Os03g0406200 Elongation factor 1-delta 2, Oryza sativa

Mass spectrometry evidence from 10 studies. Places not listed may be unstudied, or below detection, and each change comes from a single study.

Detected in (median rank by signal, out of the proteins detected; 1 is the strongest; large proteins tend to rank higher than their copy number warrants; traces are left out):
• leaf (Oryza sativa with Magnaporthe oryzae) — #170 of 2300 (1 study)
• seedling — #280 of 4200 (1 study)
• cultured cells — #230 of 1900 (1 study)
• seed — #860 of 6000 (1 study)
• leaf — #1400 of 6800 (6 studies, 66 to 3900)
• shoot (Oryza sativa with Rhizoctonia solani) — #1500 of 4300 (1 study)
• shoot — #1600 of 4300 (1 study)
• anther — #1100 of 1700 (1 study)

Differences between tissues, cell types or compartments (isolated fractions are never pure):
• Oryza sativa; seed vs leaf: 1.6× higher (n=3)